Kinase engagement by 10 µM zanubrutinib in human MV4-11 cells, measured by XO44 probe competition

Zanubrutinib, an irreversible inhibitor of Bruton's tyrosine kinase, was applied at a high concentration to MV4-11 leukaemia cells before the covalent pan-kinase probe XO44. Proteins the probe labelled were captured via a biotin click reaction and streptavidin beads and measured by label-free mass spectrometry. Reduced probe labelling of a kinase indicates that the drug occupied its ATP site in the cell.

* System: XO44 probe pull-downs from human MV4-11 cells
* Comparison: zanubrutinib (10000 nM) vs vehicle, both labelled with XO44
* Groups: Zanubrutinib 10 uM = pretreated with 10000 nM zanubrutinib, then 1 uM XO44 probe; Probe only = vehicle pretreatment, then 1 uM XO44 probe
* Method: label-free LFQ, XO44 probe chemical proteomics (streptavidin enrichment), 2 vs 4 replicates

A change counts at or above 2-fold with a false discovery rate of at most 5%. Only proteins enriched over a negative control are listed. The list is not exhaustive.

Of 186 proteins compared, none was higher and 3 lower in “Zanubrutinib 10 uM” than in “Probe only”.

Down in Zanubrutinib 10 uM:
gene_name,description,fold,consistent_replicates
TEC,Tyrosine-protein kinase Tec,370×,2/2
BTK,Tyrosine-protein kinase BTK,110×,2/2
FGR,Tyrosine-protein kinase Fgr,2.5×,2/2

At this saturating dose BTK and TEC are almost fully blocked, and the Src-family kinase FGR also shows a modest loss of labelling, pointing to weaker off-target binding. The readout is probe occupancy, so these decreases describe engagement and not changes in protein levels.